Title: Proteome of Staphylococcus aureus NCTC 8325 in exponential growth with DMSO vehicle (1 to 257 of 1546)

Whole-cell protein content of Staphylococcus aureus strain NCTC 8325 harvested in exponential growth phase. The cultures received 1% DMSO as the vehicle control for experiments with the antibacterial isocyanide I16.

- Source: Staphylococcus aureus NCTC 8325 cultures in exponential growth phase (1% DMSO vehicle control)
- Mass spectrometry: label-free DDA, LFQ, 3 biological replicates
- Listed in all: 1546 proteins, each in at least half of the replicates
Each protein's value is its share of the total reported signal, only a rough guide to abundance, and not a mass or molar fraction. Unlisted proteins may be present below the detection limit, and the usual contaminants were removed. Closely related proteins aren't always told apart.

Elongation factor Tu (tuf): 2.6%; Formate acetyltransferase (pflB): 2.4%; Small ribosomal subunit protein uS7 (rpsG): 2.1%; Elongation factor G (fusA): 1.8%; Glyceraldehyde-3-phosphate dehydrogenase (SAOUHSC_00795): 1.7%; Alcohol dehydrogenase (adh): 1.6%; Elongation factor Ts (tsf): 1.4%; Large ribosomal subunit protein uL5 (rplE): 1.4%; Large ribosomal subunit protein bL12 (rplL): 1.3%; Small ribosomal subunit protein uS5 (rpsE): 1.2%; Small ribosomal subunit protein bS6 (rpsF): 1.1%; Large ribosomal subunit protein uL4 (rplD): 1.1%; Enolase (eno): 0.99%; Small ribosomal subunit protein uS12 (rpsL): 0.94%; Large ribosomal subunit protein uL1 (rplA): 0.93%; Small ribosomal subunit protein uS3 (rpsC): 0.93%.
Glutamine synthetase (SAOUHSC_01287): 0.89%; Small ribosomal subunit protein uS11 (rpsK): 0.86%; Small ribosomal subunit protein bS20 (rpsT): 0.83%; Large ribosomal subunit protein uL2 (rplB): 0.82%; Large ribosomal subunit protein uL15 (rplO): 0.81%; Fructose-bisphosphate aldolase (SAOUHSC_02366): 0.8%; Large ribosomal subunit protein uL13 (rplM): 0.79%; 3-oxoacyl-[acyl-carrier-protein] reductase (SAOUHSC_01199): 0.78%; Aldehyde-alcohol dehydrogenase (SAOUHSC_00113): 0.77%; L-lactate dehydrogenase 2 (ldh2): 0.75%; Large ribosomal subunit protein uL22 (rplV): 0.74%; Small ribosomal subunit protein uS9 (rpsI): 0.73%; Putative universal stress protein SAOUHSC_01819 (SAOUHSC_01819): 0.7%; Large ribosomal subunit protein uL14 (rplN): 0.69%; ATP-dependent Clp protease proteolytic subunit (clpP): 0.67%; Small ribosomal subunit protein uS8 (rpsH): 0.67%.
Large ribosomal subunit protein uL29 (rpmC): 0.63%; Large ribosomal subunit protein uL6 (rplF): 0.62%; Large ribosomal subunit protein bL17 (rplQ): 0.59%; Large ribosomal subunit protein uL23 (rplW): 0.58%; Ribosome-recycling factor (frr): 0.57%; Acyl carrier protein (acpP): 0.56%; L-lactate dehydrogenase 1 (ldh1): 0.56%; Small ribosomal subunit protein bS18 (rpsR): 0.55%; Small ribosomal subunit protein uS4 (rpsD): 0.54%; Large ribosomal subunit protein uL16 (rplP): 0.54%; UPF0342 protein SAOUHSC_01977 (SAOUHSC_01977): 0.53%; Large ribosomal subunit protein bL20 (rplT): 0.52%; Small ribosomal subunit protein uS13 (rpsM): 0.52%; Small ribosomal subunit protein uS19 (rpsS): 0.51%; Pyruvate dehydrogenase complex, E1 component, pyruvate dehydrogenase beta subunit, putative (SAOUHSC_01041): 0.5%; Enoyl-[acyl-carrier-protein] reductase [NADPH] FabI (fabI): 0.49%.
Dihydrolipoyl dehydrogenase (SAOUHSC_01043): 0.49%; Type II NADH:quinone oxidoreductase (SAOUHSC_00878): 0.48%; DNA-binding protein HU, putative (SAOUHSC_01490): 0.48%; Transcription elongation factor GreA (greA): 0.47%; UPF0457 protein SAOUHSC_02425 (SAOUHSC_02425): 0.47%; Small ribosomal subunit protein uS2 (rpsB): 0.47%; Large ribosomal subunit protein bL19 (rplS): 0.46%; Cell division protein FtsZ (ftsZ): 0.45%; Large ribosomal subunit protein uL11 (rplK): 0.45%; Large ribosomal subunit protein bL27 (rpmA): 0.45%; ABC transporter permease, putative (SAOUHSC_00668): 0.44%; Phosphoenolpyruvate-protein phosphotransferase (SAOUHSC_01029): 0.43%; Fructose-bisphosphate aldolase class 1 (fda): 0.43%; Transketolase (SAOUHSC_01337): 0.42%; Small ribosomal subunit protein uS15 (rpsO): 0.42%; Large ribosomal subunit protein uL3 (rplC): 0.41%.
Chaperone protein DnaK (dnaK): 0.41%; Probable malate:quinone oxidoreductase (mqo): 0.4%; Large ribosomal subunit protein uL30 (rpmD): 0.4%; Large ribosomal subunit protein bL28 (rpmB): 0.39%; Uncharacterized protein SAOUHSC_00906 (SAOUHSC_00906): 0.39%; Large ribosomal subunit protein bL21 (rplU): 0.38%; 2,3-bisphosphoglycerate-dependent phosphoglycerate mutase (gpmA): 0.37%; Ribosome hibernation promotion factor (hpf): 0.37%; Chaperonin GroEL (groEL): 0.36%; Nucleoside diphosphate kinase (ndk): 0.35%; ATP synthase subunit beta (atpD): 0.35%; Dihydrolipoamide acetyltransferase component of pyruvate dehydrogenase complex (SAOUHSC_01042): 0.34%; Large ribosomal subunit protein uL18 (rplR): 0.33%; Probable manganese-dependent inorganic pyrophosphatase (ppaC): 0.33%; DNA-directed RNA polymerase subunit alpha (rpoA): 0.32%; Trigger factor (tig): 0.31%.
Succinate--CoA ligase [ADP-forming] subunit beta (sucC): 0.31%; Bacterial non-heme ferritin (ftnA): 0.31%; L-threonine dehydratase catabolic TdcB (tdcB): 0.31%; Cold shock protein CspA (cspA): 0.3%; Succinate--CoA ligase (sucD): 0.3%; Large ribosomal subunit protein uL10 (rplJ): 0.29%; 50S ribosomal protein L25 (rplY): 0.29%; Small ribosomal subunit protein bS16 (rpsP): 0.29%; 3-oxoacyl-[acyl-carrier-protein] synthase 2 (SAOUHSC_00921): 0.29%; ATP synthase subunit alpha (atpA): 0.29%; Purine nucleoside phosphorylase DeoD-type (deoD): 0.27%; Large ribosomal subunit protein bL35 (rpmI): 0.27%; Phosphoglucosamine mutase (glmM): 0.26%; Alkyl hydroperoxide reductase C (ahpC): 0.26%; Nucleoid-associated protein SAOUHSC_00444 (SAOUHSC_00444): 0.26%; Small ribosomal subunit protein uS17 (rpsQ): 0.25%.
Small ribosomal subunit protein bS21 (rpsU): 0.24%; Pyruvate dehydrogenase E1 component subunit alpha (SAOUHSC_01040): 0.24%; Catabolite control protein A (SAOUHSC_01850): 0.24%; Flotillin-like protein FloA (floA): 0.23%; Uncharacterized epimerase/dehydratase SAOUHSC_00535 (SAOUHSC_00535): 0.23%; Phosphoglycerate kinase (pgk): 0.23%; HTH-type transcriptional regulator MgrA (mgrA): 0.22%; Pyruvate kinase (pyk): 0.22%; 1-pyrroline-5-carboxylate dehydrogenase (rocA): 0.22%; DNA-directed RNA polymerase subunit beta (rpoB): 0.22%; Pyridoxal 5'-phosphate synthase subunit PdxS (pdxS): 0.22%; Global transcriptional regulator CodY (codY): 0.22%; Large ribosomal subunit protein bL31B (rpmE2): 0.22%; Glucose-6-phosphate isomerase (pgi): 0.21%; Translation initiation factor IF-1 (infA): 0.21%; Triosephosphate isomerase (tpiA): 0.21%.
Large ribosomal subunit protein uL24 (rplX): 0.21%; Cysteine synthase (SAOUHSC_00488): 0.2%; ABC transporter, ATP-binding protein, putative (SAOUHSC_00847): 0.19%; Acetate kinase (ackA): 0.19%; UPF0173 metal-dependent hydrolase SAOUHSC_01815 (SAOUHSC_01815): 0.19%; Translation initiation factor IF-3 (infC): 0.19%; Glutamine--fructose-6-phosphate aminotransferase [isomerizing] (glmS): 0.19%; Superoxide dismutase [Mn/Fe] 2 (sodM): 0.19%; Transcription termination/antitermination protein NusA (nusA): 0.19%; DhaL domain-containing protein (SAOUHSC_00656): 0.19%; Phosphopentomutase (deoB): 0.19%; Putative peptidyl-prolyl cis-trans isomerase (SAOUHSC_00891): 0.17%; ATP synthase subunit b (atpF): 0.17%; 6-phosphogluconate dehydrogenase, decarboxylating (SAOUHSC_01605): 0.17%; YflT domain-containing protein (SAOUHSC_00371): 0.17%; YtxH domain-containing protein (SAOUHSC_02096): 0.17%.
DNA-directed RNA polymerase subunit beta' (rpoC): 0.17%; Inosine-5'-monophosphate dehydrogenase (guaB): 0.16%; Transaldolase (SAOUHSC_01901): 0.16%; Glutamyl-tRNA(Gln) amidotransferase subunit A (gatA): 0.16%; Putative phosphoesterase SAOUHSC_00951 (SAOUHSC_00951): 0.15%; Ribose-phosphate pyrophosphokinase (prs): 0.15%; Preprotein translocase, YajC subunit (SAOUHSC_01747): 0.15%; Phosphate acetyltransferase (SAOUHSC_00574): 0.15%; Formate--tetrahydrofolate ligase (fhs): 0.15%; Probable transglycosylase IsaA (isaA): 0.15%; Aspartyl/glutamyl-tRNA(Asn/Gln) amidotransferase subunit B (gatB): 0.14%; Protein/nucleic acid deglycase HchA (hchA): 0.14%; 2,3-bisphosphoglycerate-independent phosphoglycerate mutase (gpmI): 0.14%; Uncharacterized protein SAOUHSC_01193 (SAOUHSC_01193): 0.14%; Alanine dehydrogenase 1 (ald1): 0.14%; Aerobic glycerol-3-phosphate dehydrogenase (glpD): 0.14%.
Foldase protein PrsA (prsA): 0.14%; Large ribosomal subunit protein bL33A (rpmG1): 0.14%; 30S ribosomal protein S1, putative (SAOUHSC_01493): 0.14%; Lipoate--protein ligase (SAOUHSC_00308): 0.13%; Serine--tRNA ligase (serS): 0.13%; HTH cro/C1-type domain-containing protein (SAOUHSC_01979): 0.13%; Staphylococcal secretory antigen ssaA2 (ssaA2): 0.13%; Asparagine--tRNA ligase (asnS): 0.13%; Glycine--tRNA ligase (glyQS): 0.13%; Uracil phosphoribosyltransferase (upp): 0.13%; ATP-dependent 6-phosphofructokinase (pfkA): 0.13%; Putative 2-hydroxyacid dehydrogenase SAOUHSC_02577 (SAOUHSC_02577): 0.13%; Phosphocarrier protein HPr (SAOUHSC_01028): 0.13%; Probable quinol oxidase subunit 2 (qoxA): 0.12%; Beta-ketoacyl-[acyl-carrier-protein] synthase III (fabH): 0.12%; 5-bromo-4-chloroindolyl phosphate hydrolase (SAOUHSC_01407): 0.12%.
Thioredoxin reductase (SAOUHSC_00785): 0.12%; Putative pyridoxal phosphate-dependent acyltransferase (SAOUHSC_00532): 0.12%; HMG-CoA synthase, putative (SAOUHSC_02860): 0.12%; 1,4-dihydroxy-2-naphthoyl-CoA synthase (menB): 0.12%; ATP synthase subunit delta (atpH): 0.12%; Translation initiation factor IF-2 (infB): 0.12%; CTP synthase (pyrG): 0.12%; Coproheme decarboxylase (chdC): 0.12%; Staphylococcal complement inhibitor (scn): 0.12%; ABC transporter, substrate-binding protein, putative (SAOUHSC_00634): 0.11%; Uncharacterized protein (SAOUHSC_02149): 0.11%; Probable glycine dehydrogenase (decarboxylating) subunit 1 (gcvPA): 0.11%; Peptide chain release factor 1 (prfA): 0.11%; Elongation factor P (efp): 0.11%; UPF0473 protein SAOUHSC_01719 (SAOUHSC_01719): 0.11%; Ribosomal RNA small subunit methyltransferase H (rsmH): 0.11%.
Ribonucleoside-diphosphate reductase (SAOUHSC_00742): 0.11%; Threonine--tRNA ligase (thrS): 0.11%; Glucosamine-6-phosphate isomerase (SAOUHSC_01987): 0.1%; 3-hexulose-6-phosphate synthase (SAOUHSC_00553): 0.1%; 50S ribosomal subunit assembly factor BipA (bipA): 0.1%; Beta sliding clamp (SAOUHSC_00002): 0.1%; Probable transcriptional regulatory protein SAOUHSC_00675 (SAOUHSC_00675): 0.1%; Glycerol kinase (glpK): 0.1%; Uncharacterized lipoprotein SAOUHSC_02650 (SAOUHSC_02650): 0.1%; Aminotransferase class I/II-fold pyridoxal phosphate-dependent enzyme (SAOUHSC_01284): 0.1%; Usp domain-containing protein (SAOUHSC_01814): 0.098%; HTH-type transcriptional regulator SarR (sarR): 0.098%; Lysine--tRNA ligase (lysS): 0.097%; Protein GrpE (grpE): 0.097%; GMP synthase [glutamine-hydrolyzing] (guaA): 0.096%; ATP-dependent Clp protease ATP-binding subunit ClpX (clpX): 0.096%.
S-ribosylhomocysteine lyase (luxS): 0.095%; Adenylate kinase (adk): 0.095%; Thioredoxin family protein (SAOUHSC_02150): 0.094%; Putative aldehyde dehydrogenase AldA (aldA): 0.093%; Ornithine aminotransferase (rocD): 0.093%; Transcriptional regulator SarA (sarA): 0.091%; Cytosolic protein (SAOUHSC_02014): 0.091%; Deoxyribose-phosphate aldolase (deoC): 0.091%; Urocanate hydratase (hutU): 0.09%; Succinate dehydrogenase, flavoprotein chain TC0881, putative (SAOUHSC_01104): 0.09%; ATP synthase gamma chain (atpG): 0.09%; Superoxide dismutase [Mn] 1 (sodA): 0.089%; Alkaline shock protein 23 (asp23): 0.089%; SufBD_N domain-containing protein (SAOUHSC_00848): 0.088%; Glutamate dehydrogenase (SAOUHSC_00895): 0.087%; FMN-dependent NADPH-azoreductase (azo1): 0.087%.
Acid sugar phosphatase (nagD): 0.087%; UPF0478 protein SAOUHSC_01855 (SAOUHSC_01855): 0.086%; Catalase (katA): 0.085%; Peptide deformylase (def): 0.083%; Bifunctional protein FolD (folD): 0.083%; Ribitol-5-phosphate cytidylyltransferase 1 (tarI): 0.082%; Protein translocase subunit SecA 1 (secA1): 0.081%; Protein RecA (recA): 0.08%; Leucine--tRNA ligase (leuS): 0.079%; Polyribonucleotide nucleotidyltransferase (pnp): 0.079%; Phosphomethylpyrimidine kinase (SAOUHSC_00562): 0.079%; ATP-dependent Clp protease ATP-binding subunit ClpC (clpC): 0.079%; Type VII secretion system extracellular protein A (esxA): 0.079%; Large ribosomal subunit protein bL33B (rpmG2): 0.078%; Delta-aminolevulinic acid dehydratase (hemB): 0.078%; Aconitate hydratase (SAOUHSC_01347): 0.078%.
Thiol peroxidase (tpx): 0.077%; NADP-dependent malic enzyme, putative (SAOUHSC_01810): 0.077%; Diacetyl reductase [(S)-acetoin forming] (SAOUHSC_00086): 0.077%; GTPase Obg (obg): 0.076%; DivIVA domain-containing protein (SAOUHSC_01158): 0.076%; Aspartyl/glutamyl-tRNA(Asn/Gln) amidotransferase subunit C (gatC): 0.075%; Pyruvate carboxylase (SAOUHSC_01064): 0.075%; Arginine--tRNA ligase (argS): 0.075%; Ornithine carbamoyltransferase (argF): 0.075%; Pyrimidine-nucleoside phosphorylase (pdp): 0.074%; Aminomethyltransferase (gcvT): 0.074%; Serine hydroxymethyltransferase (glyA): 0.073%; Pyruvate formate-lyase-activating enzyme (pflA): 0.072%; Ribosome-binding ATPase YchF (ychF): 0.072%; NERD domain-containing protein (SAOUHSC_01908): 0.071%; Malonyl CoA-acyl carrier protein transacylase (SAOUHSC_01198): 0.071%.
Glutamate--tRNA ligase (gltX): 0.071%; Septum formation initiator family protein (SAOUHSC_00482): 0.07%; Isoleucine--tRNA ligase (ileS): 0.069%; Ribulose-5-phosphate reductase 1 (tarJ): 0.069%; 5-nucleotidase, lipoprotein e(P4) family (SAOUHSC_00284): 0.069%; Homoserine dehydrogenase (SAOUHSC_01320): 0.069%; Transcriptional regulatory protein SrrA (srrA): 0.068%; Proline dipeptidase, putative (SAOUHSC_01626): 0.067%; Nitric oxide dioxygenase (SAOUHSC_00204): 0.067%; Isocitrate dehydrogenase (SAOUHSC_01801): 0.067%; Probable DNA-directed RNA polymerase subunit delta (rpoE): 0.067%; Anti-sigma-B factor antagonist (rsbV): 0.067%; Coenzyme A disulfide reductase (cdr): 0.066%; Glutamyl aminopeptidase (SAOUHSC_01861): 0.066%; Uridylate kinase (pyrH): 0.066%; Iron-sulfur cluster assembly SufBD family protein SAOUHSC_00851 (SAOUHSC_00851): 0.066%.
HAD family hydrolase (SAOUHSC_02831): 0.065%.

The most abundant proteins are the translation elongation factors Tu, G and Ts and many ribosomal proteins, as expected for growing cells. Fermentative and glycolytic enzymes are also prominent, including formate acetyltransferase, alcohol dehydrogenase, lactate dehydrogenases, glyceraldehyde-3-phosphate dehydrogenase and enolase.